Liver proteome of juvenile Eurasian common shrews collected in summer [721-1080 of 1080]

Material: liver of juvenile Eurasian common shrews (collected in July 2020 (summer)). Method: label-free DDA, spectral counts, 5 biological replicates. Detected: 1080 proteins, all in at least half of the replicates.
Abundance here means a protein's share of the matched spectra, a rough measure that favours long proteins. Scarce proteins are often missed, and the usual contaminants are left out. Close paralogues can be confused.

XP_004608289.2 (aldo-keto reductase family 1 member D1): 250 ppm, seen in 3 of 5; XP_004620786.1: 240 ppm; XP_004607690.1 (NADH dehydrogenase [ubiquinone] 1 beta subcomplex subunit 9): 240 ppm; XP_004609573.1: 240 ppm, seen in 4 of 5; XP_054976471.1 (low molecular weight phosphotyrosine protein phosphatase isoform X1): 240 ppm, seen in 4 of 5; XP_004611818.2 (proteasome subunit alpha type-4): 240 ppm; XP_054974268.1: 240 ppm; XP_054977312.1 (C-type lectin domain family 4 member F): 240 ppm, seen in 4 of 5; XP_054996636.1: 240 ppm, seen in 4 of 5; XP_054979167.1 (tubulin alpha-1D chain): 240 ppm, seen in 4 of 5; XP_004603868.1 (2-hydroxyacyl-CoA lyase 1): 240 ppm, seen in 4 of 5; XP_054993812.1 (ubiquitin-conjugating enzyme E2 variant 1 isoform X1): 240 ppm, seen in 4 of 5; XP_004608277.1 (NADH dehydrogenase [ubiquinone] 1 beta subcomplex subunit 2, mitochondrial): 240 ppm; XP_004603400.2: 240 ppm, seen in 3 of 5; XP_004609869.1 (sorting nexin-2): 240 ppm, seen in 4 of 5; XP_054976945.1: 240 ppm; XP_054989024.1: 240 ppm; XP_055002459.1: 230 ppm; XP_012791634.2: 230 ppm, seen in 3 of 5; XP_004607185.2 (thioredoxin domain-containing protein 12): 230 ppm, seen in 3 of 5; XP_004618491.1: 230 ppm; XP_054985744.1: 230 ppm; XP_054997039.1 (F-actin-capping protein subunit alpha-2): 230 ppm, seen in 4 of 5; XP_055002585.1: 230 ppm, seen in 4 of 5; XP_012790832.1 (ragulator complex protein LAMTOR5): 230 ppm; XP_004602252.2 (serum paraoxonase/lactonase 3): 230 ppm, seen in 4 of 5; XP_004600544.1 (adenine phosphoribosyltransferase isoform X2): 230 ppm; XP_004609982.1: 230 ppm; XP_004616543.1 (ADP-ribosylation factor 4): 230 ppm; XP_054995756.1 (phytanoyl-CoA dioxygenase domain-containing protein 1): 230 ppm, seen in 4 of 5.
XP_054998447.1: 220 ppm, seen in 4 of 5; XP_054983162.1 (protein FAM162A): 220 ppm; XP_004600490.2 (protein transport protein Sec61 subunit beta): 220 ppm, seen in 4 of 5; XP_054990338.1 (28 kDa heat- and acid-stable phosphoprotein): 220 ppm, seen in 4 of 5; XP_004613177.1 (U6 snRNA-associated Sm-like protein LSm3): 220 ppm; XP_054979465.1: 220 ppm, seen in 4 of 5; XP_004604949.1: 220 ppm; XP_012790619.1 (lactoylglutathione lyase isoform X1): 220 ppm; XP_054983452.1 (40S ribosomal protein S15): 220 ppm, seen in 4 of 5; XP_004607495.1 (small nuclear ribonucleoprotein Sm D3): 220 ppm, seen in 3 of 5; XP_055003477.1 (phytanoyl-CoA dioxygenase, peroxisomal): 220 ppm, seen in 4 of 5; XP_054979584.1: 220 ppm, seen in 3 of 5; XP_004601984.2 (40S ribosomal protein S26): 220 ppm; XP_012791254.2 (cytochrome P450 2C5-like): 220 ppm; XP_054996130.1 (monocarboxylate transporter 1): 220 ppm; XP_054979335.1: 220 ppm; XP_054994972.1 (dnaJ homolog subfamily C member 3): 220 ppm; XP_054974935.1: 210 ppm, seen in 4 of 5; XP_054984483.1 (acyl-protein thioesterase 1): 210 ppm; XP_054977351.1 (adapter SH3BGRL): 210 ppm; XP_004619940.1 (serine/threonine-protein phosphatase 2A 65 kDa regulatory subunit A alpha isoform): 210 ppm, seen in 4 of 5; XP_054989294.1 (kynurenine formamidase): 210 ppm; XP_054999323.1 (inorganic pyrophosphatase 2, mitochondrial isoform X1): 210 ppm, seen in 4 of 5; XP_054982435.1 (fetuin-B-like): 210 ppm, seen in 4 of 5; XP_004618492.1 (ras-related protein Rab-1B): 210 ppm; XP_004601371.1 (isocitrate dehydrogenase): 200 ppm, seen in 3 of 5; XP_004600326.2 (bile acid-CoA:amino acid N-acyltransferase isoform X2): 200 ppm, seen in 3 of 5; XP_004609197.1: 200 ppm, seen in 4 of 5; XP_004607891.2: 200 ppm, seen in 4 of 5; XP_054981076.1 (NADH dehydrogenase [ubiquinone] 1 alpha subcomplex subunit 7): 200 ppm.
XP_004606069.1 (small nuclear ribonucleoprotein Sm D1): 200 ppm, seen in 4 of 5; XP_054992117.1 (glutaredoxin-1): 200 ppm, seen in 4 of 5; XP_054986791.1 (TATA-binding protein-associated factor 2N): 200 ppm, seen in 4 of 5; XP_054994978.1: 200 ppm, seen in 4 of 5; XP_054996347.1 (T-complex protein 1 subunit gamma): 200 ppm, seen in 3 of 5; XP_004614986.1 (NADH dehydrogenase [ubiquinone] iron-sulfur protein 7, mitochondrial isoform X2): 200 ppm, seen in 3 of 5; XP_054982450.1: 190 ppm; XP_054979267.1: 190 ppm; XP_054976835.1 (ubiquitin-like modifier-activating enzyme 1): 190 ppm; XP_054999067.1 (src substrate cortactin isoform X1): 190 ppm; XP_004605081.1: 190 ppm, seen in 4 of 5; XP_004621454.1: 190 ppm; XP_004614532.1 (plastin-3 isoform X2): 190 ppm, seen in 4 of 5; XP_054977552.1 (prothymosin alpha): 190 ppm; XP_004617617.1: 190 ppm; XP_054994868.1 (eukaryotic translation initiation factor 3 subunit I): 190 ppm; XP_004601837.1: 190 ppm, seen in 4 of 5; XP_054979217.1 (granulysin): 190 ppm, seen in 4 of 5; XP_054987387.1 (cysteine-rich protein 2): 190 ppm, seen in 4 of 5; XP_054998799.1 (proteoglycan 3-like): 190 ppm, seen in 4 of 5; XP_004605284.2 (thioredoxin domain-containing protein 17): 190 ppm, seen in 4 of 5; XP_012790616.2: 190 ppm; XP_004618039.2 (beta-2-glycoprotein 1): 190 ppm, seen in 4 of 5; XP_012791329.2 (60S ribosomal protein L38): 190 ppm, seen in 4 of 5; XP_004620333.1 (proteasomal ubiquitin receptor ADRM1): 190 ppm, seen in 4 of 5; XP_054996987.1: 180 ppm, seen in 4 of 5; XP_004613989.2: 180 ppm, seen in 4 of 5; XP_004614872.1: 180 ppm, seen in 4 of 5; XP_054991022.1 (collagen alpha-5(VI) chain): 180 ppm, seen in 4 of 5; XP_055003122.1 (actin-related protein 2/3 complex subunit 3): 180 ppm, seen in 4 of 5.
XP_054992728.1 (plasminogen): 180 ppm, seen in 4 of 5; XP_004603013.2 (propionyl-CoA carboxylase beta chain, mitochondrial): 180 ppm, seen in 3 of 5; XP_004618698.2 (plectin isoform X20): 180 ppm, seen in 3 of 5; XP_054987642.1: 180 ppm, seen in 4 of 5; XP_004604771.1 (transgelin): 180 ppm, seen in 4 of 5; XP_054997283.1: 180 ppm, seen in 4 of 5; XP_012787548.2: 180 ppm, seen in 4 of 5; XP_004618467.2 (39S ribosomal protein L49, mitochondrial): 180 ppm, seen in 4 of 5; XP_054983638.1 (fetuin-B-like): 180 ppm, seen in 4 of 5; XP_055001203.1: 180 ppm, seen in 4 of 5; XP_054995183.1: 180 ppm, seen in 4 of 5; XP_054988840.1 (peroxisomal sarcosine oxidase): 180 ppm, seen in 3 of 5; XP_004610502.2 (NADH dehydrogenase [ubiquinone] 1 alpha subcomplex subunit 9, mitochondrial): 180 ppm, seen in 3 of 5; XP_054978813.1 (ATP-dependent RNA helicase DDX1): 180 ppm, seen in 3 of 5; XP_054982206.1 (protein LYRIC isoform X1): 170 ppm, seen in 4 of 5; XP_004621842.2 (corticosteroid-binding globulin-like): 170 ppm; XP_004615585.1 (protein NipSnap homolog 1): 170 ppm, seen in 4 of 5; XP_004610615.1 (protein kinase C and casein kinase substrate in neurons protein 2): 170 ppm, seen in 4 of 5; XP_004612841.2 (succinate--CoA ligase): 170 ppm, seen in 4 of 5; XP_054984433.1 (pyridoxal kinase): 170 ppm, seen in 3 of 5; XP_004616151.2 (galactose mutarotase): 170 ppm, seen in 3 of 5; XP_004620907.2 (NADPH--cytochrome P450 reductase): 170 ppm, seen in 3 of 5; XP_004620737.1 (alanine--glyoxylate aminotransferase): 170 ppm, seen in 3 of 5; XP_004613071.2 (3'(2'),5'-bisphosphate nucleotidase 1 isoform X2): 170 ppm, seen in 3 of 5; XP_004608700.2 (retinoid-inducible serine carboxypeptidase): 170 ppm, seen in 3 of 5; XP_055002191.1 (carbonic anhydrase 5A, mitochondrial): 170 ppm, seen in 3 of 5; XP_004618268.1 (ragulator complex protein LAMTOR1): 170 ppm, seen in 4 of 5; XP_004608777.1 (60S ribosomal protein L23): 160 ppm, seen in 4 of 5; XP_055003303.1 (immunoglobulin lambda-1 light chain-like): 160 ppm; XP_054977815.1 (ribokinase): 160 ppm, seen in 4 of 5.
XP_004606798.1 (60S ribosomal protein L24): 160 ppm; XP_054997002.1 (ADP-ribosylation factor GTPase-activating protein 2): 160 ppm; XP_004602212.1: 160 ppm, seen in 4 of 5; XP_012791385.2 (tubulin-specific chaperone A): 160 ppm; XP_004602940.1 (toll-interacting protein isoform X1): 160 ppm; XP_004613388.1 (60S ribosomal protein L35): 160 ppm; XP_054996368.1: 160 ppm, seen in 4 of 5; XP_054980971.1: 160 ppm; XP_055002328.1: 160 ppm, seen in 4 of 5; XP_054995645.1 (UDP-glucuronosyltransferase 2B31-like): 160 ppm, seen in 4 of 5; XP_054980088.1 (dipeptidyl peptidase 2): 160 ppm; XP_004606733.1 (protein MIX23): 160 ppm, seen in 4 of 5; XP_004601585.1: 160 ppm; XP_054997152.1 (mitochondrial import receptor subunit TOM22 homolog): 160 ppm, seen in 4 of 5; XP_004612144.1 (vesicle-associated membrane protein 8): 160 ppm, seen in 4 of 5; XP_054998306.1 (UBX domain-containing protein 1): 160 ppm; XP_004607510.2 (stromal cell-derived factor 2-like protein 1): 160 ppm; XP_004603296.2 (protein phosphatase inhibitor 2): 160 ppm; XP_012789209.2: 160 ppm, seen in 3 of 5; XP_054995680.1 (protein S100-A16-like): 160 ppm, seen in 3 of 5; XP_054988619.1 (ras-related protein Rap-2a): 160 ppm, seen in 3 of 5; XP_004619343.2: 160 ppm, seen in 3 of 5; XP_004615901.1 (coronin-1A): 150 ppm, seen in 4 of 5; XP_004609923.1: 150 ppm, seen in 4 of 5; XP_004610718.2 (cation-dependent mannose-6-phosphate receptor): 150 ppm, seen in 4 of 5; XP_054987307.1: 150 ppm, seen in 4 of 5; XP_054975568.1 (alpha-1-acid glycoprotein-like isoform X2): 150 ppm, seen in 4 of 5; XP_054991513.1 (ADP-ribosylation factor-like protein 8B): 150 ppm, seen in 3 of 5; XP_054985164.1 (prolow-density lipoprotein receptor-related protein 1): 150 ppm, seen in 3 of 5; XP_054991268.1 (microtubule-associated protein 4): 150 ppm, seen in 3 of 5.
XP_004613813.1 (junctional adhesion molecule A): 150 ppm, seen in 4 of 5; XP_054993290.1 (cytochrome c oxidase subunit 7C, mitochondrial): 150 ppm, seen in 4 of 5; XP_054982487.1: 150 ppm, seen in 4 of 5; XP_004614459.1 (sorting nexin-5 isoform X2): 150 ppm, seen in 3 of 5; XP_004609830.2 (regulator of microtubule dynamics protein 3): 150 ppm, seen in 3 of 5; XP_004606996.2 (pyridoxal phosphate homeostasis protein): 150 ppm, seen in 3 of 5; XP_004605819.2: 150 ppm, seen in 4 of 5; XP_004618455.3 (EH domain-containing protein 1): 150 ppm, seen in 3 of 5; XP_004602544.1 (glutamine amidotransferase-like class 1 domain-containing protein 3, mitochondrial): 150 ppm, seen in 4 of 5; XP_004612283.1 (pyruvate dehydrogenase E1 component subunit alpha, somatic form, mitochondrial): 150 ppm, seen in 4 of 5; XP_004603444.1 (aflatoxin B1 aldehyde reductase member 2): 150 ppm, seen in 4 of 5; XP_054998079.1 (sorting and assembly machinery component 50 homolog): 150 ppm, seen in 4 of 5; XP_004604617.1 (60S ribosomal protein L21 isoform X1): 150 ppm, seen in 4 of 5; XP_054996256.1: 150 ppm, seen in 3 of 5; XP_004602884.1 (lumican): 150 ppm, seen in 3 of 5; XP_004619738.1 (RNA-splicing ligase RtcB homolog): 150 ppm, seen in 3 of 5; XP_004615719.1 (galactokinase): 150 ppm, seen in 3 of 5; XP_004618132.1: 150 ppm, seen in 4 of 5; XP_004603953.2 (protein SCO1 homolog, mitochondrial): 150 ppm, seen in 4 of 5; XP_004614067.1 (RWD domain-containing protein 1 isoform X1): 140 ppm, seen in 3 of 5; XP_004608793.1 (migration and invasion enhancer 1): 140 ppm, seen in 3 of 5; XP_054978801.1 (T-complex protein 1 subunit delta): 140 ppm, seen in 3 of 5; XP_004616746.1: 140 ppm, seen in 3 of 5; XP_004607006.2 (glutathione reductase, mitochondrial): 140 ppm, seen in 3 of 5; XP_054979258.1: 140 ppm, seen in 3 of 5; XP_054988745.1 (neuroplastin isoform X1): 140 ppm, seen in 3 of 5; XP_054991451.1 (FAD-linked sulfhydryl oxidase ALR): 140 ppm, seen in 3 of 5; XP_054985077.1: 140 ppm, seen in 3 of 5; XP_054974155.1: 140 ppm, seen in 3 of 5; XP_004602426.1 (fatty acid-binding protein, adipocyte): 140 ppm, seen in 3 of 5.
XP_054975368.1 (synaptosomal-associated protein 29 isoform X1): 140 ppm, seen in 3 of 5; XP_004617446.1: 140 ppm, seen in 3 of 5; XP_004618806.2 (lysosomal protective protein): 140 ppm, seen in 3 of 5; XP_054979918.1: 140 ppm, seen in 3 of 5; XP_054983197.1 (far upstream element-binding protein 2): 140 ppm, seen in 3 of 5; XP_054990286.1: 130 ppm, seen in 3 of 5; XP_054977227.1: 130 ppm, seen in 3 of 5; XP_054977825.1 (60S ribosomal protein L31): 130 ppm, seen in 3 of 5; XP_054990253.1: 130 ppm, seen in 3 of 5; XP_004603045.2: 130 ppm, seen in 3 of 5; XP_054982635.1: 130 ppm, seen in 3 of 5; XP_055003325.1 (serine/threonine-protein phosphatase PP1-gamma catalytic subunit): 130 ppm, seen in 3 of 5; XP_054978141.1: 130 ppm; XP_004611137.1: 130 ppm; XP_004614100.3: 130 ppm, seen in 4 of 5; XP_004608338.1 (calumenin isoform X2): 130 ppm, seen in 4 of 5; XP_054988523.1 (nesprin-2 isoform X1): 130 ppm; XP_054996599.1 (prefoldin subunit 4): 130 ppm, seen in 4 of 5; XP_054984623.1 (syndecan-2): 130 ppm; XP_004600978.1: 130 ppm, seen in 4 of 5; XP_054996217.1 (protein S100-A6): 130 ppm; XP_004606893.2: 130 ppm; XP_004608867.1 (proteasome activator complex subunit 3): 130 ppm, seen in 4 of 5; XP_004607955.2: 130 ppm; XP_004621570.2 (heterogeneous nuclear ribonucleoprotein U-like protein 2): 130 ppm, seen in 4 of 5; XP_004610753.2: 130 ppm, seen in 4 of 5; XP_054995657.1 (vitamin D-binding protein): 130 ppm, seen in 4 of 5; XP_004619193.1: 130 ppm, seen in 4 of 5; XP_004612497.1: 130 ppm, seen in 4 of 5; XP_004612708.1: 120 ppm, seen in 4 of 5.
XP_004604156.2 (acyl-coenzyme A synthetase ACSM1, mitochondrial): 120 ppm, seen in 4 of 5; XP_004608305.1 (bisphosphoglycerate mutase): 120 ppm, seen in 4 of 5; XP_054982581.1 (ganglioside GM2 activator): 120 ppm, seen in 4 of 5; XP_054986794.1 (eukaryotic translation initiation factor 2 subunit 1): 120 ppm, seen in 4 of 5; XP_004619545.1 (MICOS complex subunit MIC13): 120 ppm, seen in 4 of 5; XP_054976241.1 (actin-related protein 3): 120 ppm, seen in 4 of 5; XP_004619872.1 (trans-1,2-dihydrobenzene-1,2-diol dehydrogenase isoform X1): 120 ppm, seen in 4 of 5; XP_004616537.2: 120 ppm, seen in 4 of 5; XP_004606530.1 (3-hydroxyacyl-CoA dehydrogenase type-2): 120 ppm, seen in 4 of 5; XP_004619452.1: 120 ppm, seen in 4 of 5; XP_054998827.1: 120 ppm, seen in 3 of 5; XP_054977173.1: 120 ppm, seen in 3 of 5; XP_004614276.2: 120 ppm, seen in 3 of 5; XP_054977996.1: 120 ppm, seen in 4 of 5; XP_054975227.1 (ubiquitin-conjugating enzyme E2 L3 isoform X1): 120 ppm, seen in 4 of 5; XP_004604979.1 (proteasome subunit beta type-6): 120 ppm, seen in 4 of 5; XP_055000830.1 (complement factor H-like): 120 ppm, seen in 4 of 5; XP_054981735.1: 120 ppm, seen in 3 of 5; XP_055002231.1 (nuclear transport factor 2): 120 ppm, seen in 3 of 5; XP_004613808.2 (NADH dehydrogenase [ubiquinone] iron-sulfur protein 2, mitochondrial): 120 ppm, seen in 3 of 5; XP_054998085.1 (alcohol dehydrogenase class-3): 120 ppm, seen in 3 of 5; XP_054990472.1: 120 ppm, seen in 3 of 5; XP_054996366.1: 120 ppm, seen in 3 of 5; XP_012790120.2: 120 ppm, seen in 3 of 5; XP_004615803.1 (moesin): 120 ppm, seen in 3 of 5; XP_004614275.1 (palmitoyl-protein thioesterase 1): 120 ppm, seen in 3 of 5; XP_004605698.1: 120 ppm, seen in 3 of 5; XP_054997513.1: 120 ppm, seen in 3 of 5; XP_004612756.2 (aminoacyl tRNA synthase complex-interacting multifunctional protein 1): 120 ppm, seen in 3 of 5; XP_004615308.1: 120 ppm, seen in 3 of 5.
XP_004609630.1 (GTP cyclohydrolase 1 feedback regulatory protein): 120 ppm, seen in 3 of 5; XP_004613255.2 (complex I assembly factor ACAD9, mitochondrial): 110 ppm, seen in 3 of 5; XP_054982580.1 (cytosolic non-specific dipeptidase): 110 ppm, seen in 4 of 5; XP_004604748.1 (mitochondrial import inner membrane translocase subunit Tim8 B): 110 ppm, seen in 4 of 5; XP_004600540.1 (charged multivesicular body protein 1a): 110 ppm, seen in 4 of 5; XP_004603510.1 (chloride intracellular channel protein 4): 110 ppm, seen in 4 of 5; XP_054997034.1 (hepatoma-derived growth factor-related protein 3): 110 ppm, seen in 4 of 5; XP_054986949.1: 110 ppm, seen in 4 of 5; XP_004621223.3 (coiled-coil domain-containing protein 90B, mitochondrial isoform X1): 110 ppm, seen in 4 of 5; XP_004611109.1 (vacuolar protein sorting-associated protein 29): 110 ppm, seen in 4 of 5; XP_004602171.1 (nicotinamide phosphoribosyltransferase): 110 ppm, seen in 4 of 5; XP_004601811.2 (glia maturation factor beta): 110 ppm, seen in 4 of 5; XP_004609926.1 (GTP-binding protein SAR1b): 110 ppm, seen in 4 of 5; XP_004610104.1 (small nuclear ribonucleoprotein E): 110 ppm, seen in 4 of 5; XP_004602468.2 (COP9 signalosome complex subunit 5): 110 ppm, seen in 4 of 5; XP_004612616.1 (eukaryotic translation initiation factor 2 subunit 2): 110 ppm, seen in 4 of 5; XP_055003475.1 (mitochondrial import receptor subunit TOM20 homolog): 110 ppm, seen in 4 of 5; XP_012788006.2 (vasodilator-stimulated phosphoprotein isoform X4): 110 ppm, seen in 3 of 5; XP_004612043.1: 110 ppm, seen in 3 of 5; XP_004611430.2 (heme-binding protein 1): 110 ppm, seen in 3 of 5; XP_004600330.1: 110 ppm, seen in 3 of 5; XP_004608862.1 (cytochrome c oxidase assembly factor 3 homolog, mitochondrial): 110 ppm, seen in 3 of 5; XP_004610025.2: 110 ppm, seen in 3 of 5; XP_054983007.1: 110 ppm, seen in 3 of 5; XP_004619995.2 (glutamate--cysteine ligase regulatory subunit): 110 ppm, seen in 3 of 5; XP_054995985.1 (UDP-glucuronosyltransferase 2B31-like): 110 ppm, seen in 3 of 5; XP_004607916.1 (protein lin-7 homolog C): 110 ppm, seen in 3 of 5; XP_004618917.1 (LYR motif-containing protein 4): 110 ppm, seen in 3 of 5; XP_054989895.1 (28S ribosomal protein S23, mitochondrial): 110 ppm, seen in 3 of 5; XP_054998800.1 (proteoglycan 3-like): 110 ppm, seen in 3 of 5.
XP_004619303.1: 110 ppm, seen in 3 of 5; XP_054983267.1 (U6 snRNA-associated Sm-like protein LSm2): 110 ppm, seen in 3 of 5; XP_004608306.2 (aldo-keto reductase family 1 member B10): 110 ppm, seen in 3 of 5; XP_004621998.1 (histone H1.5): 110 ppm, seen in 3 of 5; XP_054993873.1 (protein LZIC): 110 ppm, seen in 3 of 5; XP_054977563.1 (actin-related protein 2/3 complex subunit 5-like protein): 110 ppm, seen in 3 of 5; XP_004611498.2 (nucleolar protein 16): 110 ppm, seen in 3 of 5; XP_004608294.1 (myotrophin): 90 ppm, seen in 3 of 5; XP_054977622.1 (ras-related protein Ral-A): 90 ppm, seen in 3 of 5; XP_004614710.2 (lipoamide acyltransferase component of branched-chain alpha-keto acid dehydrogenase complex, mitochondrial isoform X1): 90 ppm, seen in 3 of 5; XP_054983591.1 (putative monooxygenase p33MONOX): 90 ppm, seen in 3 of 5; XP_004611494.1: 90 ppm, seen in 3 of 5; XP_054982707.1 (collagen alpha-1(VI) chain): 84 ppm, seen in 3 of 5; XP_012787360.2 (myb-binding protein 1A): 84 ppm, seen in 3 of 5; XP_054991256.1 (14-3-3 protein gamma): 84 ppm, seen in 3 of 5; XP_004609544.1 (dolichyl-diphosphooligosaccharide--protein glycosyltransferase subunit DAD1): 84 ppm, seen in 3 of 5; XP_055003131.1 (immunoglobulin lambda-1 light chain-like): 84 ppm, seen in 3 of 5; XP_004603080.1 (eukaryotic initiation factor 4A-II): 84 ppm, seen in 3 of 5; XP_004618049.1: 83 ppm, seen in 3 of 5; XP_004608216.2 (metalloreductase STEAP3 isoform X2): 83 ppm, seen in 3 of 5; XP_054980235.1 (valacyclovir hydrolase): 83 ppm, seen in 3 of 5; XP_004607498.1: 83 ppm, seen in 3 of 5; XP_004602183.1 (26S proteasome regulatory subunit 7): 83 ppm, seen in 3 of 5; XP_054975185.1 (acidic leucine-rich nuclear phosphoprotein 32 family member B): 83 ppm, seen in 3 of 5; XP_054993505.1: 83 ppm, seen in 3 of 5; XP_004616530.1 (pyruvate dehydrogenase E1 component subunit beta, mitochondrial): 83 ppm, seen in 3 of 5; XP_054982036.1 (coxsackievirus and adenovirus receptor): 83 ppm, seen in 3 of 5; XP_054984967.1 (ras GTPase-activating protein-binding protein 1): 77 ppm, seen in 3 of 5; XP_054977437.1 (ATP-dependent RNA helicase A isoform X1): 77 ppm, seen in 3 of 5; XP_054982433.1 (plasmalemma vesicle-associated protein): 77 ppm, seen in 3 of 5.
XP_004621764.2 (sulfotransferase 1C4): 77 ppm, seen in 3 of 5; XP_004610822.1: 77 ppm, seen in 3 of 5; XP_054996249.1: 77 ppm, seen in 3 of 5; XP_054977591.1: 77 ppm, seen in 3 of 5; XP_004615734.1 (Na(+)/H(+) exchange regulatory cofactor NHE-RF1): 77 ppm, seen in 3 of 5; XP_004616664.1 (phenylalanine--tRNA ligase alpha subunit): 77 ppm, seen in 3 of 5; XP_054990815.1 (actin-related protein 2/3 complex subunit 4): 77 ppm, seen in 3 of 5; XP_054978429.1 (14-3-3 protein theta): 77 ppm, seen in 3 of 5; XP_054982577.1: 77 ppm, seen in 3 of 5; XP_004601577.1 (prefoldin subunit 5): 77 ppm, seen in 3 of 5; XP_004617310.2 (eukaryotic translation initiation factor 3 subunit B): 77 ppm, seen in 3 of 5; XP_055001792.1: 77 ppm, seen in 3 of 5; XP_054998628.1 (pterin-4-alpha-carbinolamine dehydratase 2 isoform X1): 77 ppm, seen in 3 of 5; XP_004612566.1 (myosin regulatory light polypeptide 9): 76 ppm, seen in 3 of 5; XP_054992482.1 (elongin-B): 76 ppm, seen in 3 of 5; XP_004606943.1 (septin-7): 76 ppm, seen in 3 of 5; XP_055002622.1 (serine/arginine-rich splicing factor 9): 76 ppm, seen in 3 of 5; XP_054991212.1: 76 ppm, seen in 3 of 5; XP_012790515.2: 76 ppm, seen in 3 of 5; XP_004619627.2 (NHL repeat-containing protein 3): 76 ppm, seen in 3 of 5; XP_004614513.1: 76 ppm, seen in 3 of 5; XP_054982787.1: 76 ppm, seen in 3 of 5; XP_054974189.1: 76 ppm, seen in 3 of 5; XP_004621491.2 (persulfide dioxygenase ETHE1, mitochondrial isoform X1): 70 ppm, seen in 3 of 5; XP_054985506.1: 70 ppm, seen in 3 of 5; XP_054993051.1: 70 ppm, seen in 3 of 5; XP_054989534.1 (charged multivesicular body protein 6): 70 ppm, seen in 3 of 5; XP_054984383.1 (thioredoxin domain-containing protein 5): 70 ppm, seen in 3 of 5; XP_004616856.1 (growth arrest and DNA damage-inducible proteins-interacting protein 1): 70 ppm, seen in 3 of 5; XP_004616990.1: 70 ppm, seen in 3 of 5.
XP_004619014.2: 70 ppm, seen in 3 of 5; XP_004616628.1 (transmembrane emp24 domain-containing protein 1): 70 ppm, seen in 3 of 5; XP_054997617.1 (dipeptidyl peptidase 1): 70 ppm, seen in 3 of 5; XP_054981315.1: 70 ppm, seen in 3 of 5; XP_004612350.1: 70 ppm, seen in 3 of 5; XP_004611143.1 (malectin isoform X1): 70 ppm, seen in 3 of 5; XP_004611708.1: 70 ppm, seen in 3 of 5; XP_054982506.1: 70 ppm, seen in 3 of 5; XP_004617168.1 (nucleolar RNA helicase 2): 70 ppm, seen in 3 of 5; XP_004615071.2 (39S ribosomal protein L54, mitochondrial): 70 ppm, seen in 3 of 5; XP_055003001.1 (diablo IAP-binding mitochondrial protein isoform X1): 70 ppm, seen in 3 of 5; XP_004616214.1: 70 ppm, seen in 3 of 5; XP_004601800.1 (26S proteasome regulatory subunit 10B): 70 ppm, seen in 3 of 5; XP_054993610.1: 70 ppm, seen in 3 of 5; XP_054983818.1 (PEST proteolytic signal-containing nuclear protein): 70 ppm, seen in 3 of 5; XP_054994900.1 (protein RCC2): 70 ppm, seen in 3 of 5; XP_004613286.2: 70 ppm, seen in 3 of 5; XP_004609505.1 (proteasome activator complex subunit 2): 70 ppm, seen in 3 of 5; XP_004603566.1 (dnaJ homolog subfamily C member 8): 70 ppm, seen in 3 of 5; XP_054984303.1 (heat shock 70 kDa protein 13): 70 ppm, seen in 3 of 5; XP_004608769.1 (importin subunit beta-1): 70 ppm, seen in 3 of 5; XP_054996490.1: 70 ppm, seen in 3 of 5; XP_004603898.2 (COX assembly mitochondrial protein homolog): 70 ppm, seen in 3 of 5; XP_004619141.1 (26S proteasome regulatory subunit 6A): 70 ppm, seen in 3 of 5; XP_054996493.1 (6-phosphogluconate dehydrogenase, decarboxylating): 70 ppm, seen in 3 of 5; XP_004605254.2: 70 ppm, seen in 3 of 5; XP_054999172.1: 70 ppm, seen in 3 of 5; XP_004617585.2 (39S ribosomal protein L46, mitochondrial): 70 ppm, seen in 3 of 5; XP_004602196.2: 70 ppm, seen in 3 of 5; XP_054989901.1 (cytoplasmic dynein 1 heavy chain 1): 70 ppm, seen in 3 of 5.